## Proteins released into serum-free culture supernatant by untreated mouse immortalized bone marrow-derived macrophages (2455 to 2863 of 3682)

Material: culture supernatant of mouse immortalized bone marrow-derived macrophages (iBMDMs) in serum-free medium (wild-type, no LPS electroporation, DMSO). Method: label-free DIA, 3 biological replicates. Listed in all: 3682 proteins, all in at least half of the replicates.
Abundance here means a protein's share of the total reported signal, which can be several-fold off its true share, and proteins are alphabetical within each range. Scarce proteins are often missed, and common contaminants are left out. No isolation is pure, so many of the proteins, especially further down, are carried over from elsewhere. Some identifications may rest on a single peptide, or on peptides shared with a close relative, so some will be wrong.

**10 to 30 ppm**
gene,protein,known location
1500011B03Rik,RIKEN cDNA 1500011B03 gene,
Aak1,AP2 associated kinase 1,
Abcf3,ATP-binding cassette sub-family F member 3,
Abitram,Protein Abitram,nucleus and cell projection
Acad8,"Isobutyryl-CoA dehydrogenase, mitochondrial",mitochondrion
Acap2,"Arf-GAP with coiled-coil, ANK repeat and PH domain-containing protein 2",endosome membrane and cell membrane
Acyp2,Acylphosphatase-2,
Adissp,Adipose-secreted signaling protein,secreted
Ado,2-aminoethanethiol dioxygenase,
Afg3l2,Mitochondrial inner membrane m-AAA protease component AFG3L2,mitochondrion
Akr1e2,"1,5-anhydro-D-fructose reductase",cytoplasm
Aldh1l2,Mitochondrial 10-formyltetrahydrofolate dehydrogenase,mitochondrion
Aldh3a1,"Aldehyde dehydrogenase, dimeric NADP-preferring",cytoplasm
Aldh7a1,Alpha-aminoadipic semialdehyde dehydrogenase,cytoplasm and cytosol
Alkbh3,Alpha-ketoglutarate-dependent dioxygenase alkB homolog 3,nucleus and cytoplasm
Amd2/Amd1,S-adenosylmethionine decarboxylase proenzyme 2,
Ankrd49,Ankyrin repeat domain-containing protein 49,nucleus
Ap1s1,AP-1 complex subunit sigma-1A,Golgi and cytoplasmic vesicle membrane
Ap3b1,AP-3 complex subunit beta-1,cytoplasmic vesicle and clathrin-coated vesicle membrane
Apobr,Apolipoprotein B receptor,cell membrane
Aqr,RNA helicase aquarius,nucleus and nucleoplasm
Arf6,ADP-ribosylation factor 6,cytoplasm and cytosol
Arg1,Arginase-1,cytoplasm and cytoplasmic granule
Arhgap30,Rho GTPase activating protein 30,
Arhgef7,Rho guanine nucleotide exchange factor (GEF7),
Arih2,E3 ubiquitin-protein ligase ARIH2,nucleus and cytoplasm
Arln,Sarcoplasmic/endoplasmic reticulum calcium ATPase regulator ARLN,endoplasmic reticulum
Armt1,Damage-control phosphatase ARMT1,
Arpc1a,Actin-related protein 2/3 complex subunit 1A,cytoplasm and cytoskeleton
Arrb1,Beta-arrestin-1,cytoplasm and nucleus
Aspscr1,Tether containing UBX domain for GLUT4,endomembrane system and endoplasmic reticulum
Atad1,Outer mitochondrial transmembrane helix translocase,mitochondrion and peroxisome
Atg4b,Cysteine protease,
Atp2b1,Plasma membrane calcium-transporting ATPase 1,cell membrane and basolateral cell membrane
Aven,Cell death regulator Aven,endomembrane system
B4galt5,"Beta-1,4-galactosyltransferase 5",Golgi
Bacc1,BPTF-associated chromatin complex component 1,nucleus
Bcl10,B-cell lymphoma/leukemia 10,cytoplasm and membrane raft
Bclaf1,Bcl-2-associated transcription factor 1,cytoplasm and nucleus
Bles03,UPF0696 protein C11orf68 homolog,
Bod1l,Biorientation of chromosomes in cell division protein 1-like 1,chromosome
Bola3,BolA-like protein 3,mitochondrion
Bop1,Ribosome biogenesis protein BOP1,nucleus and nucleolus
Brcc3,Lys-63-specific deubiquitinase BRCC36,nucleus and cytoplasm
Btaf1,B-TFIID TATA-box binding protein associated factor 1,
Bud23,18S rRNA (guanine-N(7))-methyltransferase,nucleus and nucleoplasm
Card11,Caspase recruitment domain-containing protein 11,cytoplasm and membrane raft
Carhsp1,Calcium-regulated heat stable protein 1,cytoplasm and p-body
Carnmt1,Carnosine N-methyltransferase,cytoplasm and cytosol
Ccdc117,Coiled-coil domain-containing protein 117,cytoplasm and cytoskeleton
Ccna2,Cyclin-A2,nucleus and cytoplasm
Ccnb1,G2/mitotic-specific cyclin-B1,cytoplasm and nucleus
Ccnh,Cyclin-H,nucleus
Cd80,T-lymphocyte activation antigen CD80,cell membrane
Cd86,T-lymphocyte activation antigen CD86,cell membrane
Cd9,CD9 antigen,cell membrane and membrane
Cdk5,Cyclin-dependent kinase 5,nucleus and cytoplasm
Cdk5rap3,CDK5 regulatory subunit-associated protein 3,endoplasmic reticulum and cytoplasm
Cdkn2aip,CDKN2A-interacting protein,nucleus and nucleoplasm
Cggbp1,CGG triplet repeat-binding protein 1,nucleus
Chchd3,MICOS complex subunit Mic19,mitochondrion and cytoplasm
Chchd4,Mitochondrial intermembrane space import and assembly protein 40,mitochondrion
Chmp1b2,Charged multivesicular body protein 1B2,cytoplasm and cytosol
Chmp3,Charged multivesicular body protein 3,cytoplasm and cytosol
Chrac1,Chromatin accessibility complex protein 1,nucleus
Cip2a,Protein CIP2A,cytoplasm and chromosome
Clybl,"Citramalyl-CoA lyase, mitochondrial",mitochondrion
Cmbl,Carboxymethylenebutenolidase homolog,cytoplasm and cytosol
Cnot7,CCR4-NOT transcription complex subunit 7,nucleus and cytoplasm
Commd6,COMM domain-containing protein 6,nucleus and cytoplasm
Cops7b,COP9 signalosome complex subunit 7b,cytoplasm and nucleus
Cryl1,Lambda-crystallin homolog,cytoplasm
Csf2ra,Granulocyte-macrophage colony-stimulating factor receptor subunit alpha,membrane
Csnk1a1,Casein kinase I isoform alpha,cytoplasm and cytoskeleton
Cstf2t,Cleavage stimulation factor subunit 2 tau variant,nucleus
Cstf3,Cleavage stimulation factor subunit 3,nucleus
Ctdp1,RNA polymerase II subunit A C-terminal domain phosphatase,nucleus and cytoplasm
Ctnnbl1,Beta-catenin-like protein 1,nucleus
Cul4a,Cullin-4A,
Cul5,Cullin-5,nucleus
Cutc,Copper homeostasis protein cutC homolog,cytoplasm and nucleus
Cyth4,Cytohesin-4,cell membrane
Dctd,Deoxycytidylate deaminase,
Dctn6,Dynactin subunit 6,cytoplasm and cytoskeleton
Dennd4c,DENN domain-containing protein 4C,cytoplasmic vesicle membrane and cell membrane
Dhx29,ATP-dependent RNA helicase DHX29,cytoplasm
Dhx30,ATP-dependent RNA helicase DHX30,cytoplasm and mitochondrion
Dhx36,ATP-dependent DNA/RNA helicase DHX36,nucleus and cytoplasm
Dimt1,Dimethyladenosine transferase,nucleus and nucleoplasm
Dis3l2,DIS3-like exonuclease 2,cytoplasm and p-body
Dlg1,Disks large homolog 1,cell membrane and basolateral cell membrane
Dnajb4,DnaJ homolog subfamily B member 4,cytoplasm and cell membrane
Dnajc21,DnaJ homolog subfamily C member 21,cytoplasm and nucleus
Dock10,Dedicator of cytokinesis protein 10,nucleus and cytoplasm
Dock7,Dedicator of cytokinesis protein 7,cell projection and axon
Dock8,Dedicator of cytokinesis protein 8,cytoplasm and cell membrane
Dok1,Docking protein 1,cytoplasm and nucleus
Dok3,Docking protein 3,cytoplasm and cell membrane
Dvl2,Segment polarity protein dishevelled homolog DVL-2,cell membrane and cytoplasm
Dxo,Decapping and exoribonuclease protein,nucleus
Ebna1bp2,Probable rRNA-processing protein EBP2,nucleus and nucleolus
Echdc1,Ethylmalonyl-CoA decarboxylase,cytoplasm and cytosol
Eci3/Eci2,"Enoyl-CoA delta isomerase 3, peroxisomal",peroxisome
Eef1akmt4,EEF1A lysine methyltransferase 4,
Eif1a,Eukaryotic translation initiation factor 1A,cytoplasm
Eif4g3,Eukaryotic translation initiation factor 4 gamma 3,
Elp4,Elongator complex protein 4,cytoplasm and nucleus
Elp5,Elongator complex protein 5,nucleus and cytoplasm
Emd,Emerin,nucleus
Eno3,Beta-enolase,cytoplasm
Entpd6,Ectonucleoside triphosphate diphosphohydrolase 6,Golgi and secreted
Exoc4,Exocyst complex component 4,midbody and midbody ring
Exosc1,Exosome complex component CSL4,nucleus and nucleolus
Fam91a1,Protein FAM91A1,Golgi and cytoplasmic vesicle
Fcrl1,Fc receptor-like protein 1,cell membrane
Fkbp15,FK506-binding protein 15,cytoplasm and cell projection
Flad1,FAD synthase,cytoplasm
Fmr1,Fragile X messenger ribonucleoprotein 1,cytoplasm and cytoplasmic ribonucleoprotein granule
Foxk1,Forkhead box protein K1,nucleus and cytoplasm
Ftsj1,tRNA (cytidine(32)/guanosine(34)-2'-O)-methyltransferase,cytoplasm and nucleus
Gale,UDP-glucose 4-epimerase,
Galk2,N-acetylgalactosamine kinase,
Galnt6,Polypeptide N-acetylgalactosaminyltransferase 6,Golgi
Galnt7,N-acetylgalactosaminyltransferase 7,Golgi
Gcc2,GRIP and coiled-coil domain-containing protein 2,cytoplasm and Golgi
Gch1,GTP cyclohydrolase 1,cytoplasm and nucleus
Gfm2,"Ribosome-releasing factor 2, mitochondrial",mitochondrion
Gga2,ADP-ribosylation factor-binding protein GGA2,Golgi and endosome membrane
Gins1,DNA replication complex GINS protein PSF1,nucleus and chromosome
Gins2,DNA replication complex GINS protein PSF2,nucleus and chromosome
Gipc1,PDZ domain-containing protein GIPC1,cytoplasm and membrane
Glipr2,Golgi-associated plant pathogenesis-related protein 1,Golgi
Glmn,Glomulin,
Glmp,Glycosylated lysosomal membrane protein,lysosome
Gltp,Glycolipid transfer protein,cytoplasm
Gm21992,Predicted gene 21992,
Gmfg,Glia maturation factor gamma,
Gnas,Guanine nucleotide-binding protein G(s) subunit alpha isoforms short,cell membrane
Gng12,Guanine nucleotide-binding protein G(I)/G(S)/G(O) subunit gamma-12,cell membrane
Gpx1,Glutathione peroxidase 1,cytoplasm and mitochondrion
Gsk3a,Glycogen synthase kinase-3 alpha,
Gtf2f2,General transcription factor IIF subunit 2,nucleus
Guk1,Guanylate kinase,photoreceptor inner segment and cytoplasm
Helb,DNA helicase B,nucleus and cytoplasm
Hgs,Hepatocyte growth factor-regulated tyrosine kinase substrate,cytoplasm and early endosome membrane
Hnrnph3,Heterogeneous nuclear ribonucleoprotein H3,
Homez,Homeodomain leucine zipper-encoding gene,
Hs3st4,Sulfotransferase,
Htatip2,Protein HTATIP2,cytoplasm
Il16,Pro-interleukin-16,secreted and cytoplasm
Ilkap,Integrin-linked kinase-associated serine/threonine phosphatase 2C,cytoplasm
Ist1,IST1 homolog,cytoplasmic vesicle and cytoplasm
Ivd,"Isovaleryl-CoA dehydrogenase, mitochondrial",mitochondrion
Jmjd6,Bifunctional arginine demethylase and lysyl-hydroxylase JMJD6,nucleus and nucleoplasm
Klc1,Kinesin light chain,
Knstrn,Small kinetochore-associated protein,nucleus and chromosome
Kpna1,Importin subunit alpha-5,cytoplasm and nucleus
Kptn,KICSTOR complex protein kaptin,lysosome and cell projection
Lamtor4,Ragulator complex protein LAMTOR4,lysosome
Lancl1,Glutathione S-transferase LANCL1,cytoplasm and cell membrane
Ldlrap1,Low density lipoprotein receptor adapter protein 1,cytoplasm
Lilrb4a,Leukocyte immunoglobulin-like receptor subfamily B member 4A,cell membrane
Lsm1,U6 snRNA-associated Sm-like protein LSm1,cytoplasm and p-body
Ltn1,E3 ubiquitin-protein ligase listerin,cytoplasm and cytosol
Luc7l3,Luc7-like protein 3,nucleus
Lxn,Latexin,cytoplasm
Mad1l1,Mitotic spindle assembly checkpoint protein MAD1,nucleus and chromosome
Mak16,Protein MAK16 homolog,nucleus and nucleolus
Man2c1,Alpha-mannosidase 2C1,cytoplasm
Map1lc3b,Microtubule-associated protein 1 light chain 3 beta,cytoplasmic vesicle and autophagosome membrane
Map2k2,Dual specificity mitogen-activated protein kinase kinase 2,cytoplasm and membrane
Map3k20,Mitogen-activated protein kinase kinase kinase 20,cytoplasm and nucleus
Mapkapk2,MAP kinase-activated protein kinase 2,cytoplasm and nucleus
Mapre2,Microtubule-associated protein RP/EB family member 2,cytoplasm and cytoskeleton
Mcee,"Methylmalonyl-CoA epimerase, mitochondrial",mitochondrion
Mcl1,Induced myeloid leukemia cell differentiation protein Mcl-1 homolog,membrane and cytoplasm
Mdc1,Mediator of DNA damage checkpoint protein 1,nucleus and chromosome
Mdp1,Magnesium-dependent phosphatase 1,
Med17,Mediator of RNA polymerase II transcription subunit 17,nucleus
Metrnl,Meteorin-like protein,secreted
Mki67,Proliferation marker protein Ki-67,chromosome and nucleus
Mlec,Malectin,endoplasmic reticulum
Mmut,"Methylmalonyl-CoA mutase, mitochondrial",mitochondrion and cytoplasm
Mob4,MOB-like protein phocein,cytoplasm and perinuclear region
Mogs,Mannosyl-oligosaccharide glucosidase,endoplasmic reticulum
Morf4l2,Mortality factor 4-like protein 2,nucleus
Mov10,Putative helicase MOV-10,cytoplasm and p-body
Mphosph10,U3 small nucleolar ribonucleoprotein protein MPP10,nucleus and nucleolus
Mrpl13,Large ribosomal subunit protein uL13m,mitochondrion
Mrpl15,Large ribosomal subunit protein uL15m,mitochondrion
Mrpl22,Large ribosomal subunit protein uL22m,mitochondrion
Mrpl27,Large ribosomal subunit protein bL27m,mitochondrion
Mrpl38,Large ribosomal subunit protein mL38,mitochondrion
Mrpl39,Large ribosomal subunit protein mL39,mitochondrion
Mrpl40,Large ribosomal subunit protein mL40,mitochondrion
Mrpl43,Large ribosomal subunit protein mL43,mitochondrion
Mrpl50,Large ribosomal subunit protein mL50,mitochondrion
Mrps22,Small ribosomal subunit protein mS22,mitochondrion
Mrps34,Small ribosomal subunit protein mS34,mitochondrion
Mtr,Methionine synthase,cytoplasm
Mvb12a,Multivesicular body subunit 12A,cytoplasm and cytoskeleton
Myd88,Myeloid differentiation primary response protein MyD88,cytoplasm and nucleus
Myo1c,Unconventional myosin-Ic,cytoplasm and nucleus
Naa12,N-terminal amino-acid N(alpha)-acetyltransferase NatA,
Naa20,N-alpha-acetyltransferase 20,cytoplasm and nucleus
Naaa,N-acylethanolamine-hydrolyzing acid amidase,lysosome and membrane
Nagpa,N-acetylglucosamine-1-phosphodiester alpha-N-acetylglucosaminidase,Golgi
Nat10,RNA cytidine acetyltransferase,nucleus and nucleolus
Nat9,Alpha/beta-tubulin-N-acetyltransferase 9,
Ncapd3,Condensin-2 complex subunit D3,nucleus
Nccrp1,F-box only protein 50,cytoplasm
Ncdn,Neurochondrin,cytoplasm and cytosol
Nck1,SH2/SH3 adapter protein Nck1,cytoplasm and endoplasmic reticulum
Ncstn,Nicastrin,membrane and cytoplasmic vesicle membrane
Ndufa8,NADH dehydrogenase [ubiquinone] 1 alpha subcomplex subunit 8,mitochondrion
Ndufs3,"NADH dehydrogenase [ubiquinone] iron-sulfur protein 3, mitochondrial",mitochondrion
Ndufv1,"NADH dehydrogenase [ubiquinone] flavoprotein 1, mitochondrial",mitochondrion
Necap2,Adaptin ear-binding coat-associated protein 2,cytoplasmic vesicle and clathrin-coated vesicle membrane
Nelfe,Negative elongation factor E,nucleus and chromosome
Neu1,Sialidase-1,lysosome and cell membrane
Nfs1,Cysteine desulfurase,mitochondrion
Nhlrc3,NHL repeat-containing protein 3,
Nipsnap3b,Protein NipSnap homolog 3B,cytoplasm and cytosol
Nmi,N-myc-interactor,cytoplasm and nucleus
Nol7,U3 small nucleolar RNA-associated protein NOL7,nucleus and nucleolus
Nosip,Nitric oxide synthase-interacting protein,cytoplasm and nucleus
Notch2,Neurogenic locus notch homolog protein 2,cell membrane and nucleus
Npc1,NPC intracellular cholesterol transporter 1,late endosome membrane and lysosome
Nt5dc1,5'-nucleotidase domain-containing protein 1,
Nudt14,Uridine diphosphate glucose pyrophosphatase NUDT14,cytoplasm
Nup153,Nuclear pore complex protein Nup153,nucleus and nuclear pore complex
Nup35,Nucleoporin NUP35,nucleus and nuclear pore complex
Nup98,Nuclear pore complex protein Nup98-Nup96,nucleus and nuclear pore complex
Oasl1,2'-5'-oligoadenylate synthase-like protein 1,nucleus and nucleolus
Os9,Protein OS-9,endoplasmic reticulum
Paip1,Polyadenylate-binding protein-interacting protein 1,cytoplasm
Pak1,non-specific serine/threonine protein kinase,
Pak1ip1,p21-activated protein kinase-interacting protein 1,nucleus and nucleolus
Pank3,Pantothenate kinase 3,cytoplasm
Papola,Poly(A) polymerase alpha,nucleus
Parp3,Protein mono-ADP-ribosyltransferase PARP3,nucleus and chromosome
Pcyt1a,Choline-phosphate cytidylyltransferase A,cytoplasm and cytosol
Pef1,Peflin,cytoplasm and endoplasmic reticulum
Pes1,Pescadillo homolog,nucleus and nucleolus
Phykpl,5-phosphohydroxy-L-lysine phospho-lyase,mitochondrion
Pik3r4,Phosphoinositide 3-kinase regulatory subunit 4,late endosome and cytoplasmic vesicle
Pip4k2a,Phosphatidylinositol 5-phosphate 4-kinase type-2 alpha,cell membrane and nucleus
Pla2g4a,Cytosolic phospholipase A2,cytoplasm and Golgi
Plekha2,Pleckstrin homology domain-containing family A member 2,cytoplasm and cell membrane
Plin2,Perilipin-2,membrane and lipid droplet
Pmf1,Polyamine-modulated factor 1,nucleus and chromosome
Pnkp,Bifunctional polynucleotide phosphatase/kinase,nucleus
Pno1,RNA-binding protein PNO1,nucleus and nucleolus
Pofut1,GDP-fucose protein O-fucosyltransferase 1,endoplasmic reticulum
Pola1,DNA polymerase alpha catalytic subunit,nucleus and cytoplasm
Pold2,DNA polymerase delta subunit 2,nucleus
Poldip3,Polymerase delta-interacting protein 3,nucleus and cytoplasm
Polr1h,DNA-directed RNA polymerase I subunit RPA12,nucleus and nucleolus
Ppcs,Phosphopantothenate--cysteine ligase,
Ppm1a,Protein phosphatase 1A,nucleus and cytoplasm
Ppp1r9b,Neurabin-2,cytoplasm and cytoskeleton
Ppp4r1,Serine/threonine-protein phosphatase 4 regulatory subunit 1,
Ppp4r3b,Serine/threonine-protein phosphatase 4 regulatory subunit 3B,cytoplasm and cytoskeleton
Ppwd1,Peptidylprolyl isomerase domain and WD repeat-containing protein 1,nucleus
Prcc,Papillary Renal Cell carcinoma (Translocation-associated),
Procr,Endothelial protein C receptor,membrane
Prpf31,U4/U6 small nuclear ribonucleoprotein Prp31,nucleus and cajal body
Prpf38b,Pre-mRNA-splicing factor 38B,nucleus
Prrc1,Protein PRRC1,Golgi and cytoplasm
Prrc2a,Protein PRRC2A,cytoplasm and nucleus
Prune1,Exopolyphosphatase PRUNE1,cytoplasm and nucleus
Psip1,PC4 and SFRS1-interacting protein,nucleus
Psmd10,26S proteasome non-ATPase regulatory subunit 10,cytoplasm and nucleus
Ptgr2,Prostaglandin reductase 2,cytoplasm
Ptrhd1,Putative peptidyl-tRNA hydrolase PTRHD1,
Pum1,Pumilio homolog 1,cytoplasm and p-body
Pum3,Pumilio homolog 3,nucleus and nucleolus
Pus1,Pseudouridylate synthase 1 homolog,nucleus and cytoplasm
Pus3,tRNA pseudouridine(38/39) synthase,nucleus
Pvr,Poliovirus receptor,
Qtrt2,Queuine tRNA-ribosyltransferase accessory subunit 2,cytoplasm and mitochondrion
Rab10,Ras-related protein Rab-10,cytoplasmic vesicle membrane and Golgi
Rab35,Ras-related protein Rab-35,cell membrane and membrane
Rab6a,Ras-related protein Rab-6A,Golgi and cytoplasmic vesicle
Rab8a,Ras-related protein Rab-8A,cell membrane and Golgi
Rabep2,Rab GTPase-binding effector protein 2,cytoplasm and early endosome
Racgap1,Rac GTPase-activating protein 1,nucleus and cytoplasm
Rad21,Double-strand-break repair protein rad21 homolog,nucleus and chromosome
Raf1,RAF proto-oncogene serine/threonine-protein kinase,cytoplasm and cell membrane
Ranbp9,Ran-binding protein 9,cytoplasm and cell membrane
Rassf2,Ras association domain-containing protein 2,nucleus and cytoplasm
Raver1,Ribonucleoprotein PTB-binding 1,nucleus and cytoplasm
Rcl1,RNA 3'-terminal phosphate cyclase-like protein,nucleus and nucleolus
Rel,Proto-oncogene c-Rel,nucleus
Rela,Transcription factor p65,nucleus and cytoplasm
Renbp,N-acylglucosamine 2-epimerase,
Reps1,RalBP1-associated Eps domain-containing protein 1,membrane and clathrin-coated pit
Rfc2,Replication factor C subunit 2,nucleus
Rfc4,Replication factor C subunit 4,nucleus
Rheb,GTP-binding protein Rheb,endomembrane system and lysosome
Rhoc,Rho-related GTP-binding protein RhoC,cell membrane and cleavage furrow
Ric8a,Chaperone Ric-8A,cytoplasm and cell cortex
Ripk1,Receptor-interacting serine/threonine-protein kinase 1,cytoplasm and cell membrane
Rlig1,RNA ligase 1,
Rnaset2a/Rnaset2b,Ribonuclease T2-A,secreted and lysosome
Rnf7,RING-box protein 2,cytoplasm and nucleus
Rnps1,RNA-binding protein with serine-rich domain 1,nucleus and cytoplasm
Rock2,Rho-associated protein kinase 2,
Rprd1b,Regulation of nuclear pre-mRNA domain-containing protein 1B,nucleus
Rtf2,Replication termination factor 2,chromosome
Saal1,Protein SAAL1,nucleus
Samm50,Sorting and assembly machinery component 50 homolog,mitochondrion and cytoplasm
Samsn1,SAM domain-containing protein SAMSN-1,nucleus and cytoplasm
Sap30bp,SAP30-binding protein,nucleus
Sar1b,Small COPII coat GTPase SAR1B,endoplasmic reticulum and Golgi
Scamp2,Secretory carrier-associated membrane protein 2,Golgi and recycling endosome membrane
Scfd1,Sec1 family domain-containing protein 1,cytoplasm and endoplasmic reticulum
Scrib,Protein scribble homolog,cell membrane and cell junction
Scrn2,Secernin-2,
Sdc4,Syndecan-4,membrane and secreted
Sdf2,Stromal cell-derived factor 2,secreted
Sdhaf4,"Succinate dehydrogenase assembly factor 4, mitochondrial",mitochondrion
Sec24a,Protein transport protein Sec24A,cytoplasmic vesicle and copii-coated vesicle membrane
Sec61b,Protein transport protein Sec61 subunit beta,endoplasmic reticulum
Seh1l,Nucleoporin SEH1,chromosome and centromere
Sephs2,"Selenide, water dikinase 2",
Sepsecs,O-phosphoseryl-tRNA(Sec) selenium transferase,cytoplasm
Setd7,Histone-lysine N-methyltransferase SETD7,nucleus and chromosome
Sfxn1,Sideroflexin-1,mitochondrion
Sh3glb1,Endophilin-B1,cytoplasm and Golgi
Shc1,SHC-transforming protein 1,cytoplasm and cell junction
Slc12a2,Solute carrier family 12 member 2,basolateral cell membrane
Slc12a7,Solute carrier family 12 member 7,cell membrane
Slc25a13,"Electrogenic aspartate/glutamate antiporter SLC25A13, mitochondrial",mitochondrion
Slc25a4,ADP/ATP translocase 1,mitochondrion and membrane
Slc2a3,"Solute carrier family 2, facilitated glucose transporter member 3",cell membrane and perikaryon
Slc38a1,Sodium-coupled neutral amino acid symporter 1,cell membrane
Slc7a1,High affinity cationic amino acid transporter 1,cell membrane
Smad2,Mothers against decapentaplegic homolog 2,cytoplasm and nucleus
Smpdl3a,Cyclic GMP-AMP phosphodiesterase SMPDL3A,secreted
Snap29,Synaptosomal-associated protein 29,cytoplasm and Golgi
Snapin,SNARE-associated protein Snapin,membrane and cytoplasm
Spag9,C-Jun-amino-terminal kinase-interacting protein 4,cytoplasm and perinuclear region
Spats2,Spermatogenesis-associated serine-rich protein 2,cytoplasm
Speg,Striated muscle-specific serine/threonine-protein kinase,nucleus
Srgap2,SLIT-ROBO Rho GTPase-activating protein 2,cell membrane and cell projection
Srsf11,Serine and arginine-rich splicing factor 11,
Ssr4,Translocon-associated protein subunit delta,endoplasmic reticulum
Stard5,StAR-related lipid transfer protein 5,
Stk10,Serine/threonine-protein kinase 10,cell membrane
Stk3,Serine/threonine-protein kinase 3,cytoplasm and nucleus
Stoml2,"Stomatin-like protein 2, mitochondrial",cell membrane and mitochondrion
Strn,Striatin,cytoplasm and membrane
Sumf1,Formylglycine-generating enzyme,endoplasmic reticulum
Taok3,Serine/threonine-protein kinase TAO3,cytoplasm and cell membrane
Tarbp1,tRNA (guanosine(18)-2'-O)-methyltransferase TARBP1,
Tarbp2,RISC-loading complex subunit TARBP2,cytoplasm and perinuclear region
Tax1bp3,Tax1-binding protein 3,cytoplasm and nucleus
Tbl1x,F-box-like/WD repeat-containing protein TBL1X,nucleus
Tex10,Testis-expressed protein 10,nucleus and nucleolus
Thg1l,Probable tRNA(His) guanylyltransferase,cytoplasm and mitochondrion
Thoc2,THO complex subunit 2,nucleus and cytoplasm
Timm50,Mitochondrial import inner membrane translocase subunit TIM50,mitochondrion
Tkfc,Triokinase/FMN cyclase,
Tle3,Transducin-like enhancer protein 3,nucleus
Tm9sf2,Transmembrane 9 superfamily member 2,endosome membrane and Golgi
Tmed10,Transmembrane emp24 domain-containing protein 10,endoplasmic reticulum and Golgi
Tmem123,Porimin,membrane
Tomm70,Mitochondrial import receptor subunit TOM70,mitochondrion
Tor1aip2,"Torsin-1A-interacting protein 2, isoform IFRG15",
Tpx2,Targeting protein for Xklp2,nucleus and cytoplasm
Trappc4,Trafficking protein particle complex subunit 4,postsynaptic cell membrane and Golgi
Trip10,Cdc42-interacting protein 4,cytoplasm and cytoskeleton
Trmt5,tRNA (guanine(37)-N(1))-methyltransferase,mitochondrion and nucleus
Trmt6,tRNA (adenine(58)-N(1))-methyltransferase non-catalytic subunit TRM6,nucleus
Trp53rkb,non-specific serine/threonine protein kinase,
Trpv2,Transient receptor potential cation channel subfamily V member 2,cell membrane and cytoplasm
Tsen15,tRNA splicing endonuclease subunit 15,
Tsg101,Tumor susceptibility gene 101 protein,cytoplasm and early endosome membrane
Tsr3,18S rRNA aminocarboxypropyltransferase,cytoplasm
Ttc4,Tetratricopeptide repeat protein 4,nucleus and nucleoplasm
Tut4,Terminal uridylyltransferase 4,nucleus and cytoplasm
Txnip,Thioredoxin-interacting protein,cytoplasm
Ube2z,Ubiquitin-conjugating enzyme E2 Z,cytoplasm and nucleus
Ube4b,Ubiquitin conjugation factor E4 B,cytoplasm and nucleus
Ubl4a,Ubiquitin-like protein 4A,cytoplasm and cytosol
Ubr7,Putative E3 ubiquitin-protein ligase UBR7,
Ubxn2b,UBX domain-containing protein 2B,nucleus and cytoplasm
Ubxn7,UBX domain-containing protein 7,
Ufd1,Ubiquitin recognition factor in ER-associated degradation protein 1,nucleus and cytoplasm
Usp25,Ubiquitin carboxyl-terminal hydrolase 25,cytoplasm and nucleus
Usp47,Ubiquitin carboxyl-terminal hydrolase 47,
Utp4,U3 small nucleolar RNA-associated protein 4 homolog,nucleus and nucleolus
Uxt,Protein UXT,cytoplasm and nucleus
Vegfa,"Vascular endothelial growth factor A, long form",cytoplasm and nucleus
Vps25,Vacuolar protein-sorting-associated protein 25,cytoplasm and endosome membrane
Vps36,Vacuolar protein-sorting-associated protein 36,cytoplasm and endosome
Vrk1,Serine/threonine-protein kinase VRK1,nucleus and cytoplasm
Wbp2,WW domain-binding protein 2,cytoplasm and nucleus
Wipi2,WD repeat domain phosphoinositide-interacting protein 2,preautophagosomal structure membrane
Yipf3,Protein YIPF3,cell membrane and Golgi
Zdhhc5,Palmitoyltransferase ZDHHC5,cell membrane
Zfp36l2,mRNA decay activator protein ZFP36L2,nucleus and cytoplasm
Znf428,Zinc finger protein 428,
Znf830,Zinc finger protein 830,nucleus and chromosome
Znfx1,NFX1-type zinc finger-containing protein 1,mitochondrion and cytoplasm
Zranb2,Zinc finger Ran-binding domain-containing protein 2,nucleus
Zw10,Centromere/kinetochore protein zw10 homolog,cytoplasm and endoplasmic reticulum
Zyx,Zyxin,cytoplasm and cytoskeleton